## Drosophila melanogaster Signal transducer and transcription activator (Stat92E) [Q24151]

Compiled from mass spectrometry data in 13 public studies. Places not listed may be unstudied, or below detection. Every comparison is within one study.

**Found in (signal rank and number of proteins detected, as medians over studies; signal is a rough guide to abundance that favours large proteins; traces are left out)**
* S2R+ cells  #1000 of 4200 (1 study)
* S2 cells  #940 of 1400 (1 study)
* midgut  #1100 of 1900 (2 studies, 950 to 1300)
* prepupa  #2200 of 6900 (1 study)
* testis  #2300 of 5700 (1 study)
* head  #2600 of 5300 (3 studies, 2500 to 2900)
* whole body  #3100 of 4900 (2 studies, 1900 to 4300)

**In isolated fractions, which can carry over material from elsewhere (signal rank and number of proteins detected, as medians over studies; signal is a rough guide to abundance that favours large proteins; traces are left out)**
* S2 cells, lipid droplets  #390 of 4100 (1 study)

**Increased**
* indirect flight muscles of adult Drosophila melanogaster | salm knockdown vs wild type | 2.3-fold (n=2)

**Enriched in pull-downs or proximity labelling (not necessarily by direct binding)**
* immunoprecipitates from synaptosome preparations of adult Drosophila melanogaster heads | anti-BRP immunoprecipitation vs IgG control | 8.1-fold (n=4)